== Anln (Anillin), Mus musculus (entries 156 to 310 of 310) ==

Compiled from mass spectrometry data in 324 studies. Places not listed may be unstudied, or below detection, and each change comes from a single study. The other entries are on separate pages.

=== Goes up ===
S phase vs late G1 phase — activated OT-1 CD8 T cells expanded in culture from mouse lymph nodes, fixed and sorted by cell cycle phase — 1.6x (n=3)
G2 and M phase vs late G1 phase — activated OT-1 CD8 T cells expanded in culture from mouse lymph nodes, fixed and sorted by cell cycle phase — 2.1x (n=3)
CD3/CD28 stimulation for 48 h vs not stimulated, Foxk1 knockout — CD8+ T cells from wild-type mice — quantified only in KO 48 h (n=4)
24 h of epiblast-like cell induction vs untreated — mouse embryonic stem cells (E14TG2a) differentiated towards epiblast-like cells — 1.6x (n=4)
2i + LIF medium vs serum + LIF medium — chromatin purified by SPACE from 46C mouse embryonic stem cells — 1.7x (n=2)
epiblast-like cells (48 h differentiation) vs naive embryonic stem cells, both wild type — epiblast-like cells differentiated for 48 h from mouse J1 embryonic stem cells vs naive mouse J1 embryonic stem cells cultured in 2i/LIF — 1.6x (n=3)
Kras G12D induction (doxycycline 24 h) vs uninduced — mouse iKras pancreatic ductal adenocarcinoma cells — 3.5x (n=2)
wild-type Citrobacter rodentium infection vs uninfected — intestinal epithelial cells isolated from the colon of mice — 2.8x (n=2)
anti-THSD7A IgG vs control IgG, in wild-type mice — isolated glomeruli of mice — 4.7x (n=7)
low arginine vs normal arginine medium, both with GCN2iB — mouse MBEC4 brain microvascular endothelial cells — 1.7x (n=3)
osmotic stress (sucrose 450 mosm/L, 24 h) vs control medium, both mock transfected — mouse embryonic fibroblast (MEF) cells — 2.9x (n=5)
osmotic stress (sucrose 450 mosm/L, 24 h) vs control medium, both Bpgm knockdown — mouse embryonic fibroblast (MEF) cells — 3.1x (n=5)
Ndufs4 knockout vs non-targeting control — allograft tumors of mouse melanoma cells grown in C57BL/6 mice — 1.3x (n=4)
Mettl9 knockout vs wild type — neural stem cells differentiated in culture from mouse E14 embryonic stem cells — 1.7x (n=3)
Erk1 R84S vs wild-type Erk1, day 3 — NIH3T3 mouse fibroblast stable clones expressing human Erk1 — 2.2x (n=3)
G2 and M phase vs G1 phase — mouse NIH3T3 fibroblasts, fixed and sorted by cell cycle phase — 2.6x (n=4)
siRNA knockdown vs negative control siRNA — cultured NG2-positive pericytes from mouse skin — 1.5x (n=3)
spared nerve injury vs sham surgery, 14 days after — sciatic nerve of 4-week-old female mice — quantified only in female 4w SNI d14 (n=5)
zygotene vs leptotene spermatocytes — sorted male germ cells from mouse testis — 1.6x (n=3)
hypoxia vs normoxia, wild type — murine T cells — 1.5x (n=4)
Mov10l1 conditional knockout vs littermate control — testes of adult mice — 2.3x (n=5)

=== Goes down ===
trametinib plus nintedanib (7 days) vs untreated — secreted proteins in concentrated culture supernatant of mouse 9091 pancreatic cancer cells — quantified only in 9091 control (n=3)
TLR9 ligand added vs none, in Rock1 knockout B cells stimulated with anti-IgM and anti-CD40 — splenic CD23+ B cells from mice, purified and stimulated in vitro — 1.4x (n=4)
quizartinib (24 h) vs untreated — mouse Ba/F3 cells expressing FLT3-ITD with the insertion in the juxtamembrane domain — 5.3x (n=4)
quizartinib (24 h) vs untreated — mouse Ba/F3 cells expressing FLT3-ITD with the insertion in the tyrosine kinase domain — 3.5x (n=4)
midostaurin (100 nM, 24 h) vs untreated — subcellular fractions of mouse Ba/F3 cells expressing FLT3-ITD in the juxtamembrane domain — 3.4x (n=3)
5 uM corticosterone (24 h) vs medium control — mouse brain endothelial bEnd.3 cells — 2x (n=5)
mTOR inhibitor (2 days) vs normal E4.5 — single pre-implantation mouse embryos — 2.7x (n=5)
mTOR inhibitor (5 days) vs normal E4.5 — single pre-implantation mouse embryos — 2.4x (n=4)
Compound 27 Elovl1 inhibitor (7 days) vs vehicle — membrane fraction of bone marrow cells from INR leukemic mice co-cultured with bone marrow endothelial cells — 1.8x (n=3)
Fa2h knockout vs wild type, at 13 months of age — myelin purified from brains of mice — 1.7x (n=3)
24 h starvation vs untreated — cultured Kras-driven mouse cancer cells (PMXS vector control line) — 1.6x (n=3)
SGC-0946 vs DMSO — mouse CD8 T cells activated and expanded in culture for 8 days — 1.6x (n=4)
lysolecithin lesion at 7 dpi vs no injection — corpus callosum of mice — 1.6x (n=4)
lysolecithin lesion at 14 dpi vs no injection — corpus callosum of mice — 1.5x (n=5)
ZNG1 mutant vs wild type, both with Beng50 — cultured mouse cells with mutant ZNG1 vs cultured mouse cells with wild-type ZNG1 — 14x (n=4)
oxaliplatin (50 uM, 48 h) vs vehicle — cultured dorsal root ganglion explants of adult wild-type mice — quantified only in Vehicle (n=4)
oxaliplatin (25 uM, 48 h) vs vehicle — cultured dorsal root ganglion explants of adult wild-type mice — quantified only in Vehicle (n=4)
CYLD-deficient vs wild-type, day 3 of reprogramming — mouse embryonic fibroblasts and early iPSC colonies during reprogramming with Yamanaka factors — 1.6x (n=3)
day 3 vs day 0 of reprogramming, wild-type — mouse embryonic fibroblasts and early iPSC colonies during reprogramming with Yamanaka factors — 1.8x (n=3)
day 3 vs day 0 of reprogramming, CYLD-deficient — mouse embryonic fibroblasts and early iPSC colonies during reprogramming with Yamanaka factors — 2.2x (n=3)
50 nM rapamycin (40 h) vs DMSO in Ctu1 knockout cells — mouse EPP2 pancreatic cancer cells with doxycycline-induced Cas9 — 1.6x (n=5)
50 nM rapamycin (40 h) vs DMSO in Elp3 knockout cells — mouse EPP2 pancreatic cancer cells with doxycycline-induced Cas9 — 1.6x (n=5)
72 h vs 0 h — mouse embryonic stem cell-derived gastruloids — 2.2x (n=3)
96 h vs 0 h — mouse embryonic stem cell-derived gastruloids — 3.4x (n=3)
120 h vs 0 h — mouse embryonic stem cell-derived gastruloids — 3.3x (n=3)
48 h vs 0 h — mouse embryonic stem cell-derived gastruloids — 2.6x (n=3)
CMTR1 conditional knockout (Emx1-Cre) vs wild type — hippocampus of 10-week-old male mice — 1.3x (n=4)
hypoxia (10% O2) 48 h vs normoxia — mouse HL-1 cardiomyocyte cells — 28x (n=3)
Pam3CSK4 priming then transfected lipid IVa vs untreated — immortalized bone-marrow-derived macrophages from mice — 3.6x (n=3)
Mycobacterium tuberculosis infection (MOI 5, 24 h) vs uninfected — J774.2 mouse macrophage cells — 2.9x (n=3)
450 mOsm/l medium vs 350 mOsm/l control, both at 37 °C — quiescent primary lung fibroblasts from mice, grown to confluence in culture — 1.5x (n=2)
32 °C vs 37 °C, both in 350 mOsm/l medium — quiescent primary lung fibroblasts from mice, grown to confluence in culture — 1.6x (n=2)
lorlatinib vs DMSO — mouse lung tumor-derived cells expressing Eml4-Alk variant 1 — 2.5x (n=4)
LPS (100 ng/ml, 24 h) vs untrained — macrophages differentiated in culture from mouse Hoxb8 progenitors with M-CSF — quantified only in untrained (n=4)
poly(I:C) (10 µg/ml, 24 h) vs untrained — macrophages differentiated in culture from mouse Hoxb8 progenitors with M-CSF — quantified only in untrained (n=4)
IL-4 vs untreated — cultured primary mouse mast cells — 1.8x (n=4)
IgE and IL-4 vs untreated — cultured primary mouse mast cells — 1.8x (n=4)
IL-4 and IL-33 vs untreated — cultured primary mouse mast cells — 2x (n=4)
IgE, IL-4 and IL-33 vs untreated — cultured primary mouse mast cells — 3.2x (n=4)
4F mini-oocytes (day 21) vs in vivo fully grown oocytes — oocyte-like cells (mini-oocytes) induced in culture from mouse embryonic stem cells vs fully grown oocytes collected from ovaries of mice — quantified only in In vivo oocytes (n=3)
8F mini-oocytes (day 21) vs in vivo fully grown oocytes — oocyte-like cells (mini-oocytes) induced in culture from mouse embryonic stem cells vs fully grown oocytes collected from ovaries of mice — 3x (n=3)
valinomycin vs vehicle — mouse NIH-3T3 fibroblasts — 3.1x (n=3)
day 3 vs day 1 after plating, wild-type Erk1 — NIH3T3 mouse fibroblast stable clones expressing human Erk1 — 2.7x (n=3)
day 3 vs day 1 after plating, Erk1 R84H — NIH3T3 mouse fibroblast stable clones expressing human Erk1 — 1.9x (n=3)
ERK inhibitor (24 h) vs DMSO — primary myoblasts isolated from mouse gastrocnemius muscle and expanded in culture — quantified only in DMSO control (n=3)
IFN-γ and LPS (24 h) vs untreated — mouse RAW264.7 macrophage cell line — 2.2x (n=3, technical repeats)
IFN-γ activation vs resting — phagosomes isolated from RAW264.7 mouse macrophages — 2.5x (n=3)
LPS vs untreated, in ROSA control knockout cells — RAW264.7-Dox-Cas9 mouse macrophage cells with Cas9 induced by doxycycline — 2.6x (n=3)
round spermatids vs late diplotene spermatocytes — sorted male germ cells from mouse testis — 1.8x (n=3)
4 weeks vs 1 week of age — spleen of C57BL/6J mice — 2.1x (n=10)
Stra8-Cre Rnu11 (U11 snRNA) knockout vs control — testes of postnatal day 14 mice — 1.7x (n=3)
IL-1β and IL-23 (psoriatic) vs IL-7 alone (homeostatic) — in vitro-expanded IL-17-producing γδ T cells from mouse lymph nodes — 1.5x (n=12)

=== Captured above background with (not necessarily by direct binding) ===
anti-GR pull-down vs IgG pull-down, in wild-type cells — anti-GR ChIP pull-downs from mouse embryonic fibroblasts — quantified only in wild-type GR (n=3)
EdU pulse-chase (2 h) vs DMSO control with 2 h chase — streptavidin pull-downs of EdU-labelled DNA-bound proteins from murine polyomavirus-infected C57 mouse embryonic fibroblasts — 21x (n=5)
full-length ZFP57-TurboID pull-down vs TurboID alone — streptavidin pull-downs of biotinylated proteins from nuclei of mouse embryonic stem cells — 2.8x (n=4)
MCM2-TurboID pull-down vs control — streptavidin pull-downs of biotinylated proteins from S-phase synchronized mouse NIH3T3 cells — 150x (n=2)
POLE3-TurboID pull-down vs control — streptavidin pull-downs of biotinylated proteins from S-phase synchronized mouse NIH3T3 cells — 120x (n=2)
POLE4-TurboID pull-down vs control — streptavidin pull-downs of biotinylated proteins from S-phase synchronized mouse NIH3T3 cells — 60x (n=2)

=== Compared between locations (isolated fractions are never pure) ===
MoVes vs small EVs — extracellular vesicles from mouse 4T1 breast cancer cells — 1.8x lower (n=3)
MoVes vs large EVs — extracellular vesicles from mouse 4T1 breast cancer cells — 4.8x lower (n=3)
isolated brain endothelial cells vs full brain tissue — Mus musculus — 150x lower (n=4)
dorsal spinal cord vs dorsal root ganglia — Mus musculus — 18x higher (n=6)
nuclear extract vs cytosolic fraction — fractions of E14 mouse embryonic stem cells — 11x higher (n=2)
BFP-positive vs reporter-negative cells — FACS-sorted cells from mouse embryonic stem cell-derived gastruloids — 4.7x higher (n=3)
kidney vs brain — Mus musculus — 8.6x lower (n=2)
kidney vs brain — Mus musculus — 6x lower (n=2)
liver vs brain — Mus musculus — 7.3x lower (n=2)
liver vs brain — Mus musculus — 5.7x lower (n=2)
nucleus vs whole cell input — mouse neural stem cells — 2.6x higher (n=4)
nucleus vs cytosol — mouse neural stem cells — 4.6x higher (n=4)

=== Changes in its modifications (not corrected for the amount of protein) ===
S180 phosphorylation (Q8K298): TNF vs untreated, both insulin-stimulated — mouse 3T3-L1 adipocytes differentiated in culture — 7.4x higher (n=4)
S180 phosphorylation (Q8K298): TNF vs untreated, both unstimulated — mouse 3T3-L1 adipocytes differentiated in culture — 6.2x higher (n=4)
S180 phosphorylation (Q8K298): EPO vs untreated, wild-type JAK2 — mouse Ba/F3 pro-B cells expressing JAK2 — 1.5x higher (n=4)
S180 phosphorylation (Q8K298): Ybx1 shRNA knockdown vs non-targeting shRNA — mouse Ba/F3 pro-B cells expressing JAK2 V617F — 2.4x lower (n=4)
S180 phosphorylation (Q8K298): quizartinib (24 h) vs untreated — mouse Ba/F3 cells expressing FLT3-ITD with the insertion in the juxtamembrane domain — 2.2x lower (n=4)
S180 phosphorylation (Q8K298): quizartinib (24 h) vs untreated — mouse Ba/F3 cells expressing FLT3-ITD with the insertion in the tyrosine kinase domain — 2.6x lower (n=4)
S180 phosphorylation (Q8K298): 450 mOsm/l medium vs 350 mOsm/l control, both at 37 °C — quiescent primary lung fibroblasts from mice, grown to confluence in culture — 1.7x lower (n=2)
S180 phosphorylation (Q8K298): day 3 vs day 1 after plating, wild-type Erk1 — mouse NIH3T3 cell clones stably expressing human Erk1 — 3.3x lower (n=3)
S180 phosphorylation (Q8K298): day 3 vs day 1 after plating, Erk1 R84H — mouse NIH3T3 cell clones stably expressing human Erk1 — 1.8x lower (n=3)
S259 phosphorylation (Q8K298): EPO vs untreated, wild-type JAK2 — mouse Ba/F3 pro-B cells expressing JAK2 — quantified only in WT EPO (n=4)
S259 phosphorylation (Q8K298): ruxolitinib and EPO vs EPO alone, wild-type JAK2 — mouse Ba/F3 pro-B cells expressing JAK2 — quantified only in WT EPO (n=4)
S259 phosphorylation (Q8K298): day 3 vs day 1 after plating, wild-type Erk1 — mouse NIH3T3 cell clones stably expressing human Erk1 — 5.1x lower (n=3)
S259 phosphorylation (Q8K298): day 3 vs day 1 after plating, Erk1 R84H — mouse NIH3T3 cell clones stably expressing human Erk1 — 2.8x lower (n=3)
S259 phosphorylation (Q8K298): day 3 vs day 1 after plating, Erk1 R84S — mouse NIH3T3 cell clones stably expressing human Erk1 — 3x lower (n=3)
S293 phosphorylation (Q8K298): EPO vs untreated, wild-type JAK2 — mouse Ba/F3 pro-B cells expressing JAK2 — 3.4x lower (n=4)
S293 phosphorylation (Q8K298): ruxolitinib and EPO vs EPO alone, wild-type JAK2 — mouse Ba/F3 pro-B cells expressing JAK2 — 2.2x higher (n=4)
S293 phosphorylation (Q8K298): Ybx1 shRNA knockdown vs non-targeting shRNA — mouse Ba/F3 pro-B cells expressing JAK2 V617F — 3.4x lower (n=4)
S293 phosphorylation (Q8K298): quizartinib (24 h) vs untreated — mouse Ba/F3 cells expressing FLT3-ITD with the insertion in the juxtamembrane domain — 2x lower (n=4)
S293 phosphorylation (Q8K298): 72 h of epiblast-like cell induction vs untreated — mouse embryonic stem cells (E14TG2a) differentiated towards epiblast-like cells — 2.9x lower (n=4)
S293 phosphorylation (Q8K298): 1-NM-PP1 vs DMSO pretreatment, both with 4OHT induction — Erk1-knockout, Erk2-null mouse embryonic stem cells expressing analogue-sensitive Erk2 Q103A and inducible cRAF-ErT2 — 1.5x lower (n=3)
S293 phosphorylation (Q8K298): day 3 vs day 1 after plating, wild-type Erk1 — mouse NIH3T3 cell clones stably expressing human Erk1 — 5.8x lower (n=3)
S293 phosphorylation (Q8K298): day 3 vs day 1 after plating, Erk1 R84H — mouse NIH3T3 cell clones stably expressing human Erk1 — 2.9x lower (n=3)
S318 phosphorylation (Q8K298): day 3 vs day 1 after plating, wild-type Erk1 — mouse NIH3T3 cell clones stably expressing human Erk1 — 3.2x lower (n=3)
S318 phosphorylation (Q8K298): day 3 vs day 1 after plating, Erk1 R84H — mouse NIH3T3 cell clones stably expressing human Erk1 — 3.4x lower (n=3)
S334 phosphorylation (Q8K298): ruxolitinib and EPO vs EPO alone, wild-type JAK2 — mouse Ba/F3 pro-B cells expressing JAK2 — 2.7x higher (n=4)
S413 phosphorylation (Q8K298): 72 h of epiblast-like cell induction vs untreated — mouse embryonic stem cells (E14TG2a) differentiated towards epiblast-like cells — quantified only in 0 min (n=4)
S444 phosphorylation (Q8K298): HBSS starvation (1 h) vs fed DMEM, in ULK1-re-expressing cells — ULK1/ULK2 double knockout mouse embryonic fibroblasts — 2.9x lower (n=5)
S531 phosphorylation (Q8K298): day 3 vs day 1 after plating, wild-type Erk1 — mouse NIH3T3 cell clones stably expressing human Erk1 — 3.5x lower (n=3)
S531 phosphorylation (Q8K298): day 3 vs day 1 after plating, Erk1 R84H — mouse NIH3T3 cell clones stably expressing human Erk1 — 3.1x lower (n=3)
S548 phosphorylation (Q8K298): BVD-523 vs no inhibitor, Erk1 R84S, day 3 — mouse NIH3T3 cell clones stably expressing human Erk1 — 3.5x lower (n=3)
S556 phosphorylation (Q8K298): JAK2 V617F vs wild-type JAK2, both untreated — mouse Ba/F3 pro-B cells expressing JAK2 — 2.2x higher (n=4)
S556 phosphorylation (Q8K298): day 3 vs day 1 after plating, wild-type Erk1 — mouse NIH3T3 cell clones stably expressing human Erk1 — 4.8x lower (n=3)
S637 phosphorylation (Q8K298): BCNU and auranofin (2 h) vs untreated, both stimulated with insulin — 3T3-L1 adipocytes differentiated in culture from fibroblasts — 1.9x lower (n=4)
S637 phosphorylation (Q8K298): TNF vs untreated, both insulin-stimulated — mouse 3T3-L1 adipocytes differentiated in culture — 3x higher (n=4)
S637 phosphorylation (Q8K298): dexamethasone vs untreated, both unstimulated — mouse 3T3-L1 adipocytes differentiated in culture — 2.5x lower (n=4)
S637 phosphorylation (Q8K298): TNF vs untreated, both unstimulated — mouse 3T3-L1 adipocytes differentiated in culture — 1.9x higher (n=4)
S637 phosphorylation (Q8K298): JAK2 V617F vs wild-type JAK2, both untreated — mouse Ba/F3 pro-B cells expressing JAK2 — 2.2x lower (n=4)
S637 phosphorylation (Q8K298): EPO vs untreated, wild-type JAK2 — mouse Ba/F3 pro-B cells expressing JAK2 — 2.2x lower (n=4)
S637 phosphorylation (Q8K298): quizartinib (24 h) vs untreated — mouse Ba/F3 cells expressing FLT3-ITD with the insertion in the juxtamembrane domain — 1.7x lower (n=4)
S637 phosphorylation (Q8K298): TrkC D240A;D242A knock-in vs wild type — hippocampus of 4-week-old mice — 1.5x higher (n=4)
S637 phosphorylation (Q8K298): day 3 vs day 1 after plating, wild-type Erk1 — mouse NIH3T3 cell clones stably expressing human Erk1 — 3.8x lower (n=3)
S637 phosphorylation (Q8K298): day 3 vs day 1 after plating, Erk1 R84H — mouse NIH3T3 cell clones stably expressing human Erk1 — 26x lower (n=3)
S637 phosphorylation (Q8K298): day 3 vs day 1 after plating, Erk1 R84S — mouse NIH3T3 cell clones stably expressing human Erk1 — 3.2x lower (n=3)
S637 phosphorylation (Q8K298): BVD-523 vs no inhibitor, Erk1 R84S, day 3 — mouse NIH3T3 cell clones stably expressing human Erk1 — 9.1x lower (n=3)
S653 phosphorylation (Q8K298): 450 mOsm/l medium vs 350 mOsm/l control, both at 37 °C — quiescent primary lung fibroblasts from mice, grown to confluence in culture — 2.2x lower (n=2)
S653 phosphorylation (Q8K298): 32 °C vs 37 °C, both in 350 mOsm/l medium — quiescent primary lung fibroblasts from mice, grown to confluence in culture — 2x lower (n=2)
S653 phosphorylation (Q8K298): BVD-523 vs no inhibitor, Erk1 R84S, day 3 — mouse NIH3T3 cell clones stably expressing human Erk1 — 3.7x lower (n=3)
S653 and/or S656 phosphorylation (Q8K298): P301S (PS19) tauopathy model vs wild type — brain (anterior left hemisphere) of mice — 1.8x lower (n=4)
S653+S656 phosphorylation (Q8K298): TrkC D240A;D242A knock-in vs wild type — hippocampus of 4-week-old mice — 1.3x higher (n=4)
S659 phosphorylation (Q8K298): etoposide (0.5 µM, 4 h) vs untreated — mouse embryonic stem cells grown in SILAC medium — 4.8x higher (n=2)
S66 phosphorylation (Q8K298): JAK2 V617F vs wild-type JAK2, both untreated — mouse Ba/F3 pro-B cells expressing JAK2 — quantified only in V617F untreated (n=4)
S66 phosphorylation (Q8K298): EPO vs untreated, wild-type JAK2 — mouse Ba/F3 pro-B cells expressing JAK2 — quantified only in WT EPO (n=4)
S66 phosphorylation (Q8K298): full-length Fgfr2 overexpression vs GFP — mouse NMuMG mammary epithelial cells stably expressing the indicated construct — 1.7x lower (n=4)
S66 phosphorylation (Q8K298): Fgfr2 lacking exon 18 overexpression vs GFP — mouse NMuMG mammary epithelial cells stably expressing the indicated construct — 1.7x lower (n=4)
S887 phosphorylation (Q8K298): TrkC D240A;D242A knock-in vs wild type — cortex of 4-6 week-old mice — 1.5x higher (n=4)
S887 phosphorylation (Q8K298): TrkC D240A;D242A knock-in vs wild type — hippocampus of 4-week-old mice — 1.4x higher (n=4)
S96 phosphorylation (Q8K298): Ybx1 shRNA knockdown vs non-targeting shRNA — mouse Ba/F3 pro-B cells expressing JAK2 V617F — 2.5x lower (n=4)
S96 phosphorylation (Q8K298): day 3 vs day 1 after plating, wild-type Erk1 — mouse NIH3T3 cell clones stably expressing human Erk1 — 3.2x lower (n=3)
S96 phosphorylation (Q8K298): day 3 vs day 1 after plating, Erk1 R84H — mouse NIH3T3 cell clones stably expressing human Erk1 — 9.3x lower (n=3)
S96 phosphorylation (Q8K298): BVD-523 vs no inhibitor, Erk1 R84S, day 3 — mouse NIH3T3 cell clones stably expressing human Erk1 — 5.2x lower (n=3)
T192 phosphorylation (Q8K298): day 3 vs day 1 after plating, wild-type Erk1 — mouse NIH3T3 cell clones stably expressing human Erk1 — 7.7x lower (n=3)
T192 phosphorylation (Q8K298): day 3 vs day 1 after plating, Erk1 R84S — mouse NIH3T3 cell clones stably expressing human Erk1 — 5.4x lower (n=3)
T392 phosphorylation (Q8K298): 4OHT induction of cRAF-ErT2 (2 h) vs non-induced, both with DMSO — Erk1-knockout, Erk2-null mouse embryonic stem cells expressing analogue-sensitive Erk2 Q103A and inducible cRAF-ErT2 — 1.4x higher (n=3)
T396 phosphorylation (Q8K298): 4OHT induction of cRAF-ErT2 (2 h) vs non-induced, both with DMSO — Erk1-knockout, Erk2-null mouse embryonic stem cells expressing analogue-sensitive Erk2 Q103A and inducible cRAF-ErT2 — 1.4x higher (n=3)